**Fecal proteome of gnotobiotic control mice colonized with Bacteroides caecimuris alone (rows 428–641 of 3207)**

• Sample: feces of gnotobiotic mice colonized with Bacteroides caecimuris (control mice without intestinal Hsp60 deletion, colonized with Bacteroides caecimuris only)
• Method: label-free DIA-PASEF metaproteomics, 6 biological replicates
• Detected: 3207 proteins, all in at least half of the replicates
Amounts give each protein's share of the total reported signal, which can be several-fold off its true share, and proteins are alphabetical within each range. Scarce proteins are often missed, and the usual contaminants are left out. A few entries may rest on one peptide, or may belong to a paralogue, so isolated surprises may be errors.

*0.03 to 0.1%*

| Gene name | Accession | Protein | Matched species |
| --- | --- | --- | --- |
| A4V03_00465 | A0A1C7GWS0 | SusC/RagA family TonB-linked outer membrane protein | Bacteroides caecimuris |
| A4V03_01265 | A0A1C7H7S6 | RagB/SusD family nutrient uptake outer membrane protein | Bacteroides caecimuris |
| A4V03_01325 | A0A1C7GYG7 | Carbamoyl phosphate synthase large subunit | Bacteroides caecimuris |
| A4V03_01520 | A0A1C7GW03 | ATPase | Bacteroides caecimuris |
| A4V03_01725 | A0A1C7GXI3 | Sugar hydrolase | Bacteroides caecimuris |
| A4V03_01875 | A0A1C7GXF2 | Outer membrane protein beta-barrel domain-containing protein | Bacteroides caecimuris |
| A4V03_02215 | A0A1C7GYV9 | AsmA domain-containing protein | Bacteroides caecimuris |
| A4V03_02290 | A0A1C7GWD0 | RagB/SusD family nutrient uptake outer membrane protein | Bacteroides caecimuris |
| A4V03_02295 | A0A1C7GYB0 | SusC/RagA family protein | Bacteroides caecimuris |
| A4V03_02690 | A0A1C7GY31 | Tetratricopeptide repeat protein | Bacteroides caecimuris |
| A4V03_02855 | A0A1C7H7V5 | DUF4270 domain-containing protein | Bacteroides caecimuris |
| A4V03_02860 | A0A1C7GY47 | starch synthase | Bacteroides caecimuris |
| A4V03_02975 | A0A1C7GWN6 | DUF5063 domain-containing protein | Bacteroides caecimuris |
| A4V03_03050 | A0A1C7GWE8 | Glutamine synthetase type III | Bacteroides caecimuris |
| A4V03_03290 | A0A1C7GWU5 | DUF4627 domain-containing protein | Bacteroides caecimuris |
| A4V03_03295 | A0A1C7GYT3 | Aminopeptidase | Bacteroides caecimuris |
| A4V03_04225 | A0A1C7GWC7 | Uridine phosphorylase | Bacteroides caecimuris |
| A4V03_04325 | A0A1C7GYV4 | Uncharacterized protein | Bacteroides caecimuris |
| A4V03_04515 | A0A1C7GWH1 | Saccharopine dehydrogenase | Bacteroides caecimuris |
| A4V03_05160 | A0A1C7GXM5 | ATPase AAA-type core domain-containing protein | Bacteroides caecimuris |
| A4V03_05815 | A0A1C7GX48 | Dabb family protein | Bacteroides caecimuris |
| A4V03_05960 | A0A1C7GXS1 | Dipeptidyl-peptidase | Bacteroides caecimuris |
| A4V03_06255 | A0A1C7GY11 | ATP-dependent endonuclease | Bacteroides caecimuris |
| A4V03_06330 | A0A1C7GXF0 | Glucosamine-6-phosphate deaminase | Bacteroides caecimuris |
| A4V03_06345 | A0A1C7GZR1 | Uncharacterized protein | Bacteroides caecimuris |
| A4V03_06480 | A0A1C7GY09 | Ferredoxin | Bacteroides caecimuris |
| A4V03_06520 | A0A1C7H098 | ATPase | Bacteroides caecimuris |
| A4V03_06555 | A0A1C7GYD0 | Ig-like domain-containing protein | Bacteroides caecimuris |
| A4V03_06560 | A0A1C7H0B7 | RagB/SusD family nutrient uptake outer membrane protein | Bacteroides caecimuris |
| A4V03_06605 | A0A1C7GYD9 | Phosphohexomutase | Bacteroides caecimuris |
| A4V03_06625 | A0A1C7H0B9 | Cell division protein | Bacteroides caecimuris |
| A4V03_06850 | A0A1C7GZZ4 | SusC/RagA family protein | Bacteroides caecimuris |
| A4V03_06880 | A0A1C7GY65 | beta-N-acetylhexosaminidase | Bacteroides caecimuris |
| A4V03_07130 | A0A1C7H051 | Xylanase | Bacteroides caecimuris |
| A4V03_07180 | A0A1C7GYF2 | Aminopeptidase | Bacteroides caecimuris |
| A4V03_07395 | A0A1C7GXV4 | Aminotransferase | Bacteroides caecimuris |
| A4V03_08000 | A0A1C7GYS6 | Cell surface protein | Bacteroides caecimuris |
| A4V03_08010 | A0A1C7GYU2 | TonB-dependent receptor | Bacteroides caecimuris |
| A4V03_08015 | A0A1C7H0J5 | Iron ABC transporter substrate-binding protein | Bacteroides caecimuris |
| A4V03_08270 | A0A1C7H745 | Uncharacterized protein | Bacteroides caecimuris |
| A4V03_08275 | A0A1C7H4Z9 | Putative beta-lactamase-inhibitor-like PepSY-like domain-containing protein | Bacteroides caecimuris |
| A4V03_08385 | A0A1C7GYZ0 | Uncharacterized protein | Bacteroides caecimuris |
| A4V03_08400 | A0A1C7H5D7 | Chaperone protein HtpG | Bacteroides caecimuris |
| A4V03_08560 | A0A1C7GZ24 | Acyltransferase | Bacteroides caecimuris |
| A4V03_08850 | A0A1C7GZ98 | Carbohydrate kinase | Bacteroides caecimuris |
| A4V03_09155 | A0A1C7H2F4 | NAD-dependent dehydratase | Bacteroides caecimuris |
| A4V03_09435 | A0A1C7H1T2 | 6-bladed beta-propeller | Bacteroides caecimuris |
| A4V03_09780 | A0A1C7GZM6 | Probable transcriptional regulatory protein A4V03_09780 | Bacteroides caecimuris |
| A4V03_09860 | A0A1C7GZY9 | Uncharacterized protein | Bacteroides caecimuris |
| A4V03_09930 | A0A1C7GZN6 | Rpn family recombination-promoting nuclease/putative transposase | Bacteroides caecimuris |
| A4V03_10050 | A0A1C7H1M0 | MFS transporter | Bacteroides caecimuris |
| A4V03_10135 | A0A1C7H236 | Carbamoyl phosphate synthase large subunit | Bacteroides caecimuris |
| A4V03_10145 | A0A1C7H273 | Amidophosphoribosyltransferase | Bacteroides caecimuris |
| A4V03_10160 | A0A1C7GZW2 | Glutamate synthase | Bacteroides caecimuris |
| A4V03_10510 | A0A1C7H1W0 | Thiol:disulfide interchange protein | Bacteroides caecimuris |
| A4V03_10880 | A0A1C7H0B3 | DUF4494 domain-containing protein | Bacteroides caecimuris |
| A4V03_10890 | A0A1C7H205 | dihydrouracil dehydrogenase (NAD(+)) | Bacteroides caecimuris |
| A4V03_11145 | A0A1C7H0J0 | WGR domain-containing protein | Bacteroides caecimuris |
| A4V03_11455 | A0A1C7H0G3 | Ligand-gated channel | Bacteroides caecimuris |
| A4V03_11555 | A0A1C7H0F0 | Cytidine deaminase | Bacteroides caecimuris |
| A4V03_11585 | A0A1C7H7P0 | Dipeptidase | Bacteroides caecimuris |
| A4V03_11740 | A0A1C7H2Z1 | DUF4468 domain-containing protein | Bacteroides caecimuris |
| A4V03_11745 | A0A1C7H0H6 | Lactoylglutathione lyase | Bacteroides caecimuris |
| A4V03_12125 | A0A1C7H334 | OmpH family outer membrane protein | Bacteroides caecimuris |
| A4V03_12205 | A0A1C7H0S8 | Xylan alpha-1,2-glucuronidase | Bacteroides caecimuris |
| A4V03_12225 | A0A1C7H121 | Sialate O-acetylesterase | Bacteroides caecimuris |
| A4V03_12470 | A0A1C7H2V5 | Glutaconyl-CoA decarboxylase subunit beta | Bacteroides caecimuris |
| A4V03_12475 | A0A1C7H3C3 | Oxaloacetate decarboxylase | Bacteroides caecimuris |
| A4V03_12600 | A0A1C7H724 | histidine kinase | Bacteroides caecimuris |
| A4V03_12795 | A0A1C7H317 | S9 family peptidase | Bacteroides caecimuris |
| A4V03_13815 | A0A1C7H3I2 | MCE family protein | Bacteroides caecimuris |
| A4V03_14245 | A0A1C7H441 | Efflux transporter periplasmic adaptor subunit | Bacteroides caecimuris |
| A4V03_14600 | A0A1C7H283 | Threonine synthase | Bacteroides caecimuris |
| A4V03_14670 | A0A1C7H185 | Aminotransferase | Bacteroides caecimuris |
| A4V03_14845 | A0A1C7H1X8 | Alpha-mannosidase | Bacteroides caecimuris |
| A4V03_14860 | A0A1C7H3Y9 | Purine nucleoside phosphorylase | Bacteroides caecimuris |
| A4V03_15035 | A0A1C7H260 | Uncharacterized protein | Bacteroides caecimuris |
| A4V03_15125 | A0A1C7H4C1 | Uncharacterized protein | Bacteroides caecimuris |
| A4V03_15450 | A0A1C7H2D4 | BACON domain-containing protein | Bacteroides caecimuris |
| A4V03_15475 | A0A1C7H2K8 | SusC/RagA family TonB-linked outer membrane protein | Bacteroides caecimuris |
| A4V03_15550 | A0A1C7H2L0 | Transporter | Bacteroides caecimuris |
| A4V03_15670 | A0A1C7H2M9 | Xaa-Pro aminopeptidase | Bacteroides caecimuris |
| A4V03_16120 | A0A1C7H2C2 | Efflux RND transporter permease subunit | Bacteroides caecimuris |
| A4V03_16455 | A0A1C7H511 | Aminopeptidase P family protein | Bacteroides caecimuris |
| A4V03_16900 | A0A1C7H545 | SusC/RagA family protein | Bacteroides caecimuris |
| A4V03_16905 | A0A1C7H588 | RagB/SusD family nutrient uptake outer membrane protein | Bacteroides caecimuris |
| A4V03_16960 | A0A1C7H595 | DNA-binding protein | Bacteroides caecimuris |
| A4V03_17370 | A0A1C7H3A5 | 2-oxoacid:ferredoxin oxidoreductase subunit beta | Bacteroides caecimuris |
| A4V03_17570 | A0A1C7H5T1 | SusC/RagA family protein | Bacteroides caecimuris |
| A4V03_17585 | A0A1C7H5K4 | Oxidoreductase | Bacteroides caecimuris |
| A4V03_17885 | A0A1C7H3K6 | MFS transporter | Bacteroides caecimuris |
| A4V03_17920 | A0A1C7H5Q5 | Cysteine synthase | Bacteroides caecimuris |
| A4V03_18755 | A0A1C7H446 | SusF/SusE family outer membrane protein | Bacteroides caecimuris |
| A4V03_18930 | A0A1C7H5Z2 | RagB/SusD family nutrient uptake outer membrane protein | Bacteroides caecimuris |
| A4V03_19035 | A0A1C7H792 | Carbohydrate-binding domain-containing protein | Bacteroides caecimuris |
| A4V03_19040 | A0A1C7H3C4 | Acyl-[acyl-carrier-protein]--UDP-N-acetylglucosamine O-acyltransferase | Bacteroides caecimuris |
| A4V03_19240 | A0A1C7H4G8 | Nucleotidyl transferase | Bacteroides caecimuris |
| A4V03_19820 | A0A1C7H4I5 | Arabinan endo-1,5-alpha-L-arabinosidase | Bacteroides caecimuris |
| ackA | A0A1C7GXE8 | Acetate kinase | Bacteroides caecimuris |
| Actb/Actg1 | P60710 | Actin, cytoplasmic 1 | Mus musculus |
| Anxa1 | P10107 | Annexin A1 | Mus musculus |
| Anxa11 | P97384 | Annexin A11 | Mus musculus |
| Anxa6/Anxa4 | P14824 | Annexin A6 | Mus musculus |
| Ap2m1 | P84091 | AP-2 complex subunit mu | Mus musculus |
| asd | A0A1C7GVA0 | Aspartate-semialdehyde dehydrogenase | Bacteroides caecimuris |
| asnA | A0A1C7H1T4 | Aspartate--ammonia ligase | Bacteroides caecimuris |
| C1qa | P98086 | Complement C1q subcomponent subunit A | Mus musculus |
| Calm1/Calm2/Calm3 | P0DP26 | Calmodulin-1 | Mus musculus |
| Caskin2 | Q8VHK1 | Caskin-2 | Mus musculus |
| Cdc42bpa | Q3UU96 | Serine/threonine-protein kinase MRCK alpha | Mus musculus |
| Clrn3 | Q8BHH8 | Clarin-3 | Mus musculus |
| Cndp2 | Q9D1A2 | Cytosolic non-specific dipeptidase | Mus musculus |
| Cycs | P62897 | Cytochrome c, somatic | Mus musculus |
| efp | A0A1C7GVE4 | Elongation factor P | Bacteroides caecimuris |
| fabF | A0A1C7H438 | 3-oxoacyl-[acyl-carrier-protein] synthase 2 | Bacteroides caecimuris |
| Ftl1 | P29391 | Ferritin light chain 1 | Mus musculus |
| Ggt1 | Q60928 | Glutathione hydrolase 1 proenzyme | Mus musculus |
| glyQS | A0A1C7GVC6 | Glycine--tRNA ligase | Bacteroides caecimuris |
| gmd | A0A1C7H030 | GDP-mannose 4,6-dehydratase | Bacteroides caecimuris |
| guaA | A0A1C7GXT4 | GMP synthase [glutamine-hydrolyzing] | Bacteroides caecimuris |
| H2az1/H2az2/H2ac20/… | P0C0S6 | Histone H2A.Z | Mus musculus |
| H2bc21 | Q64524 | Histone H2B type 2-E | Mus musculus |
| hisF | A0A1C7H071 | Imidazole glycerol phosphate synthase subunit HisF | Bacteroides caecimuris |
| hpt | A0A1C7GY22 | Hypoxanthine phosphoribosyltransferase | Bacteroides caecimuris |
| infB | A0A1C7H471 | Translation initiation factor IF-2 | Bacteroides caecimuris |
| Krt19/Krt15/Krt14/… | P19001 | Keratin, type I cytoskeletal 19 | Mus musculus |
| Lamp2 | P17047 | Lysosome-associated membrane glycoprotein 2 | Mus musculus |
| Lgals3bp | Q07797 | Galectin-3-binding protein | Mus musculus |
| lipA | A0A1C7GXZ2 | Lipoyl synthase | Bacteroides caecimuris |
| metK | A0A1C7H6F3 | S-adenosylmethionine synthase | Bacteroides caecimuris |
| Mtco2 | P00405 | Cytochrome c oxidase subunit 2 | Mus musculus |
| Myo7b | Q99MZ6 | Unconventional myosin-VIIb | Mus musculus |
| nfo | A0A1C7H041 | Probable endonuclease 4 | Bacteroides caecimuris |
| Nrip3 | Q9JJR9 | Nuclear receptor-interacting protein 3 | Mus musculus |
| P01638 | P01638 | Ig kappa chain V-V region L6 | Mus musculus |
| P01680 | P01680 | Ig kappa chain V-IV region S107B | Mus musculus |
| P01843 | P01843 | Ig lambda-1 chain C region | Mus musculus |
| Pacsin2 | Q9WVE8 | Protein kinase C and casein kinase substrate in neurons protein 2 | Mus musculus |
| pheT | A0A1C7GZP7 | Phenylalanine--tRNA ligase beta subunit | Bacteroides caecimuris |
| Phex | P70669 | Phosphate-regulating neutral endopeptidase PHEX | Mus musculus |
| Pkm/Pklr | P52480 | Pyruvate kinase PKM | Mus musculus |
| Pla2g1b | Q9Z0Y2 | Phospholipase A2 | Mus musculus |
| Plb1 | Q3TTY0 | Phospholipase B1, membrane-associated | Mus musculus |
| purC | A0A1C7H4P9 | Phosphoribosylaminoimidazole-succinocarboxamide synthase | Bacteroides caecimuris |
| pyk | A0A1C7H5P2 | Pyruvate kinase | Bacteroides caecimuris |
| pyrE | A0A1C7GWW3 | Orotate phosphoribosyltransferase | Bacteroides caecimuris |
| pyrG | A0A1C7H021 | CTP synthase | Bacteroides caecimuris |
| Reg3b | P35230 | Regenerating islet-derived protein 3-beta | Mus musculus |
| rpsC | A0A1C7H2Y2 | Small ribosomal subunit protein uS3 | Bacteroides caecimuris |
| rpsG | A0A1C7H1Z2 | Small ribosomal subunit protein uS7 | Bacteroides caecimuris |
| rpsJ | A0A1C7H4N1 | Small ribosomal subunit protein uS10 | Bacteroides caecimuris |
| rpsM | A0A1C7H2E3 | Small ribosomal subunit protein uS13 | Bacteroides caecimuris |
| Serpina1b | P22599 | Alpha-1-antitrypsin 1-2 | Mus musculus |
| Serpinc1 | P32261 | Antithrombin-III | Mus musculus |
| Slc15a1 | Q9JIP7 | Solute carrier family 15 member 1 | Mus musculus |
| Tmigd1 | Q9D7L8 | Transmembrane and immunoglobulin domain-containing protein 1 | Mus musculus |

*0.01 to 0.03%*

| Gene | Accession | Protein name | Organism |
| --- | --- | --- | --- |
| A4V03_00245 | A0A1C7GXB6 | Acetyl xylan esterase | Bacteroides caecimuris |
| A4V03_00430 | A0A1C7GV72 | non-reducing end alpha-L-arabinofuranosidase | Bacteroides caecimuris |
| A4V03_00435 | A0A1C7H6S0 | Alpha-glucosidase | Bacteroides caecimuris |
| A4V03_00470 | A0A1C7GXE2 | RagB/SusD family nutrient uptake outer membrane protein | Bacteroides caecimuris |
| A4V03_00735 | A0A1C7GVB4 | Outer membrane protein assembly factor BamA | Bacteroides caecimuris |
| A4V03_00960 | A0A1C7GVJ2 | Uncharacterized protein | Bacteroides caecimuris |
| A4V03_02130 | A0A1C7GW07 | PTS sugar transporter subunit IIC | Bacteroides caecimuris |
| A4V03_02500 | A0A1C7GYA4 | Enoyl-[acyl-carrier-protein] reductase [NADH] | Bacteroides caecimuris |
| A4V03_02720 | A0A1C7GYD7 | DUF4847 domain-containing protein | Bacteroides caecimuris |
| A4V03_02990 | A0A1C7GYK2 | Thioredoxin reductase | Bacteroides caecimuris |
| A4V03_03150 | A0A1C7GWH5 | Outer membrane protein transport protein (OMPP1/FadL/TodX) | Bacteroides caecimuris |
| A4V03_03155 | A0A1C7GWG9 | Uncharacterized protein | Bacteroides caecimuris |
| A4V03_03435 | A0A1C7GWL4 | VWFA domain-containing protein | Bacteroides caecimuris |
| A4V03_05585 | A0A1C7GXT6 | Cof-type HAD-IIB family hydrolase | Bacteroides caecimuris |
| A4V03_06550 | A0A1C7GXI6 | Arabinan endo-1,5-alpha-L-arabinosidase | Bacteroides caecimuris |
| A4V03_06585 | A0A1C7GY37 | Glycoside hydrolase | Bacteroides caecimuris |
| A4V03_08325 | A0A1C7H0M7 | ATPase | Bacteroides caecimuris |
| A4V03_10030 | A0A1C7H250 | Dipeptidyl-peptidase 5 | Bacteroides caecimuris |
| A4V03_10170 | A0A1C7H2X3 | Glycerophosphodiester phosphodiesterase | Bacteroides caecimuris |
| A4V03_10540 | A0A1C7H337 | V-type ATP synthase subunit B | Bacteroides caecimuris |
| A4V03_10860 | A0A1C7H2F3 | Glutamine--tRNA ligase | Bacteroides caecimuris |
| A4V03_11150 | A0A1C7H2K7 | OmpA-like domain-containing protein | Bacteroides caecimuris |
| A4V03_11250 | A0A1C7H0D1 | SIMPL domain-containing protein | Bacteroides caecimuris |
| A4V03_12845 | A0A1C7H3F7 | AraC family transcriptional regulator | Bacteroides caecimuris |
| A4V03_13545 | A0A1C7H0R7 | Peptidase M20 | Bacteroides caecimuris |
| A4V03_14580 | A0A1C7H3V3 | Mechanosensitive ion channel protein MscS | Bacteroides caecimuris |
| A4V03_14610 | A0A1C7H427 | Bifunctional aspartate kinase/homoserine dehydrogenase I | Bacteroides caecimuris |
| A4V03_14850 | A0A1C7H293 | Signal peptide peptidase SppA | Bacteroides caecimuris |
| A4V03_16910 | A0A1C7H2R3 | 1,4-alpha-D-glucan maltohydrolase | Bacteroides caecimuris |
| A4V03_16980 | A0A1C7H4Y7 | Peptidase M3 | Bacteroides caecimuris |
| A4V03_17695 | A0A1C7H5N0 | Peptidyl-prolyl cis-trans isomerase | Bacteroides caecimuris |
| A4V03_19305 | A0A1C7H4H8 | AAA family ATPase | Bacteroides caecimuris |
| A4V03_19470 | A0A1C7H4M9 | DUF5723 domain-containing protein | Bacteroides caecimuris |
| Ace3/Ace | D0G895 | Angiotensin-converting enzyme-like protein Ace3 | Mus musculus |
| Ahcy | P50247 | Adenosylhomocysteinase | Mus musculus |
| alaS | A0A1C7H515 | Alanine--tRNA ligase | Bacteroides caecimuris |
| carA | A0A1C7H1J2 | Carbamoyl phosphate synthase small chain | Bacteroides caecimuris |
| Cd82 | P40237 | CD82 antigen | Mus musculus |
| Cth | Q8VCN5 | Cystathionine gamma-lyase | Mus musculus |
| Fam151a | Q8QZW3 | Protein FAM151A | Mus musculus |
| gltX | A0A1C7H4Q5 | Glutamate--tRNA ligase | Bacteroides caecimuris |
| hisG | A0A1C7GXR5 | ATP phosphoribosyltransferase | Bacteroides caecimuris |
| Hp | Q61646 | Haptoglobin | Mus musculus |
| leuC | A0A1C7H1D6 | 3-isopropylmalate dehydratase large subunit | Bacteroides caecimuris |
| leuS | A0A1C7H3P9 | Leucine--tRNA ligase | Bacteroides caecimuris |
| map | A0A1C7H2Q3 | Methionine aminopeptidase | Bacteroides caecimuris |
| nadC | A0A1C7H2Y1 | Probable nicotinate-nucleotide pyrophosphorylase [carboxylating] | Bacteroides caecimuris |
| nusA | A0A1C7H6G3 | Transcription termination/antitermination protein NusA | Bacteroides caecimuris |
| P01801 | P01801 | Ig heavy chain V-III region J606 | Mus musculus |
| P01810 | P01810 | Ig heavy chain V region J539 | Mus musculus |
| proS | A0A1C7GZ44 | Proline--tRNA ligase | Bacteroides caecimuris |
| Rps15a | P62245 | Small ribosomal subunit protein uS8 | Mus musculus |
| rpsF | A0A1C7H1T5 | Small ribosomal subunit protein bS6 | Bacteroides caecimuris |
| secA | A0A1C7GYQ4 | Protein translocase subunit SecA | Bacteroides caecimuris |
| Uqcrfs1 | Q9CR68 | Cytochrome b-c1 complex subunit Rieske, mitochondrial | Mus musculus |
| Vnn1 | Q9Z0K8 | Pantetheinase | Mus musculus |
| yajC | A0A1C7GXC3 | Sec translocon accessory complex subunit YajC | Bacteroides caecimuris |
| yidC | A0A1C7H232 | Membrane protein insertase YidC | Bacteroides caecimuris |